Mus musculus Uaca – Uveal autoantigen with coiled-coil domains and ankyrin repeats

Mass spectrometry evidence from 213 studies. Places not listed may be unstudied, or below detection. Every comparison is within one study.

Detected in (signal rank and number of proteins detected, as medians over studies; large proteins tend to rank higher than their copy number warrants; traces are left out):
  cortical astrocytes | no. 250 of 6500 (1 study)
  posterior presomitic mesoderm | no. 280 of 7400 (1 study)
  colon epithelium (Mus musculus with Citrobacter rodentium) | no. 380 of 6300 (1 study)
  mesangial cells | no. 310 of 3500 (1 study)
  cornea | no. 160 of 880 (1 study)
  anterior presomitic mesoderm | no. 490 of 7500 (1 study)
  cornea (Mus musculus with Homo sapiens) | no. 170 of 830 (1 study)
  MIN6 cells | no. 580 of 8300 (1 study)
  glomeruli | no. 700 of 9700 (1 study)
  lung fibroblasts | no. 620 of 7100 (1 study)
  somites | no. 680 of 7500 (1 study)
  ML-1 cells | no. 690 of 7000 (1 study)
  liver sinusoidal endothelial cells | no. 810 of 6500 (1 study)
  diaphragm | no. 900 of 6100 (1 study)
  B16-F10 cells | no. 1200 of 7400 (1 study)
  glomerular endothelial cells | no. 880 of 4000 (1 study)
  kidney glomerulus | no. 1400 of 8800 (1 study)
  forearm bone | no. 1300 of 6400 (1 study)
  brain endothelial cells | no. 1200 of 5500 (3 studies, 340 to 1300)
  gastruloids | no. 1300 of 5500 (1 study)
  podocytes | no. 1300 of 5500 (2 studies, 900 to 1600)
  pancreas | no. 1500 of 7900 (1 study)
  pelvis | no. 1400 of 6100 (1 study)
  sciatic nerve | no. 1400 of 6400 (5 studies, 660 to 2700)
  liver endothelial cells | no. 1200 of 4100 (1 study)
  colon epithelial cells | no. 1400 of 5800 (4 studies, 440 to 3000)
  fibroblasts | no. 1700 of 7900 (1 study)
  embryo | no. 1500 of 5700 (1 study)
  pulmonary artery smooth muscle cells | no. 960 of 2200 (1 study)
  embryo head | no. 1800 of 7400 (1 study)
  forebrain | no. 1800 of 7600 (1 study)
  glomerulus | no. 1600 of 5100 (4 studies, 1200 to 2600)
  lung | no. 1700 of 5800 (17 studies, middle half 1500 to 3000)
  skin fibroblasts | no. 1600 of 5400 (1 study)
  visceral adipose tissue | no. 1800 of 6300 (2 studies, 1500 to 2100)
  NSC-34 cells | no. 1800 of 6300 (1 study)
  NIH-3T3 cells | no. 1700 of 5700 (5 studies, 1400 to 3800)
  cardiac endothelial cells | no. 1100 of 2100 (1 study)
  subcutaneous adipose tissue | no. 1900 of 6200 (2 studies, 1400 to 2400)
  large intestine | no. 2100 of 7300 (1 study)
  CLU177 cells | no. 1600 of 4100 (1 study)
  E0771 cells | no. 1900 of 6000 (1 study)
  pancreatic islets | no. 2100 of 7200 (4 studies, 1500 to 3200)
  skeletal muscle | no. 1600 of 3800 (7 studies, 990 to 3100)
  saliva | no. 1300 of 2700 (1 study)
  head | no. 2000 of 5800 (1 study)
  mini-oocytes | no. 2100 of 6000 (1 study)
  gonadal adipose tissue | no. 2100 of 6400 (1 study)
  intestine | no. 2300 of 7600 (3 studies, 1900 to 2400)
  epididymal white adipose tissue | no. 2000 of 5500 (4 studies, 2000 to 4200)
  embryonic stem cells | no. 2200 of 6100 (7 studies, 1200 to 4600)
  pancreatic cancer cells | no. 2400 of 7100 (1 study)
  pluripotent stem cells | no. 2500 of 7000 (1 study)
  circle of Willis | no. 1900 of 4000 (1 study)
  submandibular gland | no. 1900 of 3900 (1 study)
  bEnd.3 cells | no. 2300 of 5300 (2 studies, 1400 to 3200)
  tendon | no. 1500 of 2300 (1 study)
  aorta | no. 2100 of 4600 (2 studies, 2000 to 2300)
  dorsal root ganglion | no. 2800 of 7900 (3 studies, 1200 to 3200)
  striatum | no. 2900 of 8300 (2 studies, 1000 to 4700)
  muscle | no. 1900 of 3500 (2 studies, 1600 to 2200)
  cortico-hippocampal neurons | no. 2000 of 4000 (1 study)
  quadriceps muscle | no. 2100 of 4200 (2 studies, 1700 to 2500)
  embryonic cerebral cortex | no. 2400 of 5300 (1 study)
  tenocytes | no. 2600 of 6200 (1 study)
  heart left ventricle | no. 2200 of 4700 (2 studies, 1600 to 2900)
  femur | no. 2600 of 6200 (1 study)
  embryonic fibroblasts | no. 2700 of 6800 (13 studies, middle half 2100 to 3000)
  ileum | no. 2600 of 6100 (1 study)
  kidney | no. 2600 of 5800 (14 studies, middle half 2300 to 3500)
  intestinal crypts | no. 2100 of 3800 (2 studies, 1900 to 2200)
  colon | no. 3100 of 8200 (4 studies, 1900 to 4900)
  sublingual gland | no. 2200 of 3900 (1 study)
  distal colon | no. 2700 of 6000 (1 study)
  proximal colon | no. 2700 of 5900 (1 study)
  intestinal epithelial cells | no. 3000 of 7300 (1 study)
  cortical GFP-negative cells | no. 2200 of 3900 (2 studies, 2200 to 2300)
  thoracic aorta | no. 3200 of 7900 (1 study)
  left ventricle | no. 2500 of 4900 (1 study)
  small intestine | no. 2800 of 6000 (2 studies, 1300 to 4300)
  lung tumor | no. 2700 of 5500 (1 study)
  soleus muscle | no. 2600 of 5000 (3 studies, 2100 to 2900)
  kidney tubules | no. 2900 of 6100 (2 studies, 2800 to 3000)
  right ventricle | no. 2700 of 5100 (1 study)
  gastrocnemius muscle | no. 2600 of 4700 (2 studies, 2400 to 2700)
  spleen | no. 3300 of 7500 (3 studies, 1500 to 3900)
  Paneth cells | no. 2600 of 4600 (1 study)
  heart | no. 2600 of 4500 (10 studies, middle half 2400 to 3200)
  brown adipose tissue | no. 2800 of 5300 (4 studies, 1700 to 3100)
  bone marrow-derived macrophages | no. 3300 of 7000 (2 studies, 2800 to 3700)
  Paneth cells (Mus musculus with Salmonella enterica) | no. 2700 of 4600 (1 study)
  cultured microglia | no. 3400 of 7000 (1 study)
  CD8+ T cells | no. 3400 of 7100 (2 studies, 3200 to 3600)
  gastric epithelial cells | no. 2700 of 4400 (1 study)
  subcutaneous white adipose tissue | no. 3400 of 7100 (2 studies, 2200 to 4700)
  liver | no. 3300 of 6500 (16 studies, middle half 2400 to 3800)
  bone marrow pro/pre-B cells | no. 2700 of 4200 (1 study)
  left atrium | no. 3200 of 5300 (2 studies, 2900 to 3500)
  testis | no. 3700 of 7200 (3 studies, 250 to 4900)
  right atrium | no. 3300 of 5500 (2 studies, 3100 to 3400)
  MH22a cells | no. 3500 of 6300 (1 study)
  cardiac outflow tract | no. 3500 of 6200 (1 study)
  B16 cells | no. 3300 of 5600 (1 study)
  gonadal white adipocytes | no. 3900 of 7600 (1 study)
  iKras PDAC cells | no. 3200 of 5100 (1 study)
  pericytes | no. 3200 of 5000 (1 study)
  neural stem cells | no. 3700 of 6500 (2 studies, 2100 to 5400)
  lung adenocarcinoma cells | no. 3400 of 5500 (1 study)
  BV-2 cells | no. 3900 of 7100 (2 studies, 3700 to 4200)
  CGR8 cells | no. 3700 of 6000 (1 study)
  C2C12 cells | no. 4000 of 7200 (1 study)
  calvarial osteoblasts | no. 3300 of 4800 (1 study)
  spermatocytes | no. 4200 of 7000 (1 study)
  stomach | no. 4400 of 7700 (3 studies, 2200 to 4900)
  paw skin | no. 4200 of 6900 (2 studies, 3300 to 5100)
  ovary | no. 4500 of 7900 (1 study)
  hepatoma cells | no. 4800 of 8600 (1 study)
  spinal cord | no. 4400 of 6900 (1 study)
  blood progenitor cells | no. 5200 of 8300 (1 study)
  brain | no. 4900 of 7400 (5 studies, 1600 to 5100)
  IMG microglial cells | no. 5200 of 8300 (1 study)
  thymus | no. 5300 of 8000 (1 study)

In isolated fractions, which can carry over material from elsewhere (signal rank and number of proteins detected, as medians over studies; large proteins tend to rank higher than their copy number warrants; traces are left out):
  iKras PDAC cells, RNA-bound proteins (OOPS interface) | no. 570 of 2600 (1 study)
  striatum, synaptosomes | no. 990 of 7800 (1 study)
  early differentiated embryonic stem cells, chromatin | no. 920 of 4200 (1 study)
  heart left ventricle, soluble fraction | no. 1100 of 5500 (1 study)
  pluripotent stem cells, chromatin | no. 1600 of 5600 (1 study)
  brain microvessels, microvascular fragments | no. 2000 of 9100 (1 study)

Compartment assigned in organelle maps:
  plasma membrane (UniProt gives nucleus and cytoplasm) | cortical neurons, liver

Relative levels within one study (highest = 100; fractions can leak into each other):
  mesangial cells 100, glomerular endothelial cells 27, podocytes 25
  kidney 100, liver 47, brain 40
  skeletal muscle 100, kidney 69, small intestine 69, lung 61, down to bone marrow 24
  sciatic nerve 100, dorsal root ganglion 15, paw skin 11
  fractions of neural stem cells: nucleus 100, whole 39, cytosol 23
  posterior presomitic mesoderm 100, anterior presomitic mesoderm 54, somites 36
  fractions of 4T1 cells: blebbisomes 100, large extracellular vesicles 93, 2800 g pellet 55, motile vesicles 54, down to small extracellular vesicles 24

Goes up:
  Compound 27 Elovl1 inhibitor (5 days) vs vehicle — cytoplasmic fraction of bone marrow cells from INR leukemic mice co-cultured with bone marrow endothelial cells — 1.9x (n=3)
  high-fat diet vs normal chow diet — interscapular brown adipose tissue of mice — 1.5x (n=4)
  450 mOsm/l medium vs 350 mOsm/l control, both at 37 °C — quiescent primary lung fibroblasts from mice, grown to confluence in culture — 1.5x (n=2)
  32 °C vs 37 °C, both in 350 mOsm/l medium — quiescent primary lung fibroblasts from mice, grown to confluence in culture — 1.5x (n=2)
  poly(I:C) (10 µg/ml, 24 h) vs untrained — macrophages differentiated in culture from mouse Hoxb8 progenitors with M-CSF — 1.8x (n=4)
  4F mini-oocytes (day 21) vs in vivo fully grown oocytes — oocyte-like cells (mini-oocytes) induced in culture from mouse embryonic stem cells vs fully grown oocytes collected from ovaries of mice — 5.2x (n=3)
  8F mini-oocytes (day 21) vs in vivo fully grown oocytes — oocyte-like cells (mini-oocytes) induced in culture from mouse embryonic stem cells vs fully grown oocytes collected from ovaries of mice — 6.9x (n=3)
  Erk1 R84H vs wild-type Erk1, day 3 — NIH3T3 mouse fibroblast stable clones expressing human Erk1 — 1.5x (n=3)
  postnatal day 5 vs day 2 — oocytes isolated from mouse ovaries — 2.9x (n=6)
  high-fat diet, L-NAME and chronic hypoxia vs standard chow diet — right ventricle of adult mice — 1.5x (n=4)
  round spermatids vs late diplotene spermatocytes — sorted male germ cells from mouse testis — quantified only in Round spermatids (n=3)
  smooth muscle-specific LRP1 knockout vs wild type — superior mesenteric artery of 14-week-old mice — quantified only in LRP1 knockout (n=4)

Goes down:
  high-fat diet vs normal chow diet — aorta arch of adult male Ldlr-/- mice — 1.8x (n=5)
  LPS and IL-4 (24 h) vs naive — CD19+ B cells sorted from lymph nodes of adult C57BL/6 mice — 6.9x (n=3)
  leukemia with heterozygous mutant IL7R vs control pro/pre-B cells — sorted CD45-intermediate B220-intermediate IgM-negative pro- and pre-B cell precursors from bone marrow of mice — quantified only in control pro/pre-B (n=3)
  120 h vs 0 h — mouse embryonic stem cell-derived gastruloids — 1.8x (n=3)
  medium from Atg7 knockout adipocytes vs medium from wild type adipocytes, both on high-fat diet — medium conditioned for 24 h by gonadal white adipose tissue adipocytes from high-fat-diet-fed mice — 1.6x (n=4)
  osmotic stress (sucrose 450 mosm/L, 24 h) vs control medium, both Bpgm knockdown — mouse embryonic fibroblast (MEF) cells — 1.7x (n=5)
  postnatal day 15 vs day 10 — oocytes isolated from mouse ovaries — 1.6x (n=6)
  beta-cell Vps41 knockout vs floxed control — pancreatic islets of female mice — 1.5x (n=3)
  24 h 2D culture of primary hepatocytes vs whole liver — primary hepatocytes isolated from liver of adult male C57BL/6NTac mice and 2D-cultured vs liver of adult male C57BL/6NTac mice — quantified only in Liver (n=8)
  p300/CBP double knockout (day 3) vs wild type — tibialis anterior skeletal muscle of adult mice — 1.3x (n=3)
  p300/CBP double knockout (day 5) vs wild type — tibialis anterior skeletal muscle of adult mice — 1.3x (n=3)
  zygotene vs leptotene spermatocytes — sorted male germ cells from mouse testis — 2.4x (n=3)

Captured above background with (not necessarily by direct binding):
  anti-MYT1L pull-down vs IgG control, in wild-type mice — immunoprecipitates from brain hemispheres of newborn (P0) mice — 430x (n=3)
  anti-MYT1L pull-down vs IgG control, in heterozygous Myt1l mutant mice — immunoprecipitates from brain hemispheres of newborn (P0) mice — 290x (n=3)
  anti-MYT1L pull-down vs IgG control, in homozygous Myt1l mutant mice — immunoprecipitates from brain hemispheres of newborn (P0) mice — 420x (n=3)
  TRF2 ChIP vs IgG ChIP — ChIP pull-downs of crosslinked chromatin from mouse R1E embryonic stem cells — quantified only in TRF2 ChIP (n=4)
  BMAL1 pull-down vs IgG control, ZT4 — chromatin immunoprecipitates from formaldehyde-crosslinked lung of C57BL/6N mice — quantified only in BMAL1 ZT4 (n=3)
  GFP-liprin-α1 pull-down vs GFP alone, basal glucose — anti-GFP pull-downs from mouse MIN6 cells expressing GFP-liprin-α1 vs anti-GFP pull-downs from mouse MIN6 cells expressing GFP — quantified only in Liprin basal (n=3)
  anti-TBL1XR1 pull-down vs anti-FLAG control pull-down — anti-TBL1XR1 pull-downs from mouse MIN6 insulinoma cells vs anti-FLAG control pull-downs from mouse MIN6 insulinoma cells — 2.2x (n=4)

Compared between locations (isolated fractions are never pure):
  MoVes vs small EVs — extracellular vesicles from mouse 4T1 breast cancer cells — 2.3x higher (n=3)
  MoVes vs large EVs — extracellular vesicles from mouse 4T1 breast cancer cells — 2x lower (n=3)
  brain capillary fraction vs whole brain lysate — Mus musculus — 8.4x higher (n=4)
  isolated brain endothelial cells vs full brain tissue — Mus musculus — 150x higher (n=4)
  distal vs proximal colon epithelium — Mus musculus — 1.6x lower (n=4)
  dorsal spinal cord vs dorsal root ganglia — Mus musculus — quantified only in DRG (n=6)
  kidney vs brain — Mus musculus — 2.4x higher (n=2)
  kidney vs liver, ZT4 — Mus musculus nuclear extract — 3.1x higher (n=3)
  kidney vs liver, ZT7 — Mus musculus nuclear extract — 4x higher (n=3)
  kidney vs liver, ZT10 — Mus musculus nuclear extract — 3x higher (n=3)
  lung vs liver, ZT7 — Mus musculus nuclear extract — 3x higher (n=3)
  lung vs liver, ZT10 — Mus musculus nuclear extract — 5.1x higher (n=3)
  mesangial cells vs endothelial cells — Mus musculus — 3.8x higher (n=5)
  nucleus vs whole cell input — mouse neural stem cells — 2.6x higher (n=4)
  nucleus vs cytosol — mouse neural stem cells — 4.3x higher (n=4)

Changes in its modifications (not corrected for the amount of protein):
  S280 phosphorylation (Q8CGB3): dexamethasone vs untreated, both unstimulated — mouse 3T3-L1 adipocytes differentiated in culture — 1.5x higher (n=4)
  S280 phosphorylation (Q8CGB3): BVD-523 vs no inhibitor, Erk1 R84S, day 3 — mouse NIH3T3 cell clones stably expressing human Erk1 — 2.7x lower (n=3)
  S280 phosphorylation (Q8CGB3): full-length Fgfr2 overexpression vs GFP — mouse NMuMG mammary epithelial cells stably expressing the indicated construct — 1.9x higher (n=4)
  S280 phosphorylation (Q8CGB3): Fgfr2 lacking exon 18 overexpression vs GFP — mouse NMuMG mammary epithelial cells stably expressing the indicated construct — 3.6x higher (n=4)
  S280 phosphorylation (Q8CGB3): Fgfr2 lacking exon 18 vs full-length Fgfr2 — mouse NMuMG mammary epithelial cells stably expressing the indicated construct — 1.9x higher (n=4)
  S287 phosphorylation (Q8CGB3): 450 mOsm/l medium vs 350 mOsm/l control, both at 37 °C — quiescent primary lung fibroblasts from mice, grown to confluence in culture — 1.7x higher (n=2)
  S290 phosphorylation (Q8CGB3): 450 mOsm/l medium vs 350 mOsm/l control, both at 37 °C — quiescent primary lung fibroblasts from mice, grown to confluence in culture — 1.5x higher (n=2)
  T282 phosphorylation (Q8CGB3): 32 °C vs 37 °C, both in 350 mOsm/l medium — quiescent primary lung fibroblasts from mice, grown to confluence in culture — 2x lower (n=2)
  Y380 phosphotyrosine (Q8CGB3): Fgfr2 lacking exon 18 vs full-length Fgfr2 — mouse NMuMG mammary epithelial cells stably expressing the indicated construct — 1.8x higher (n=3)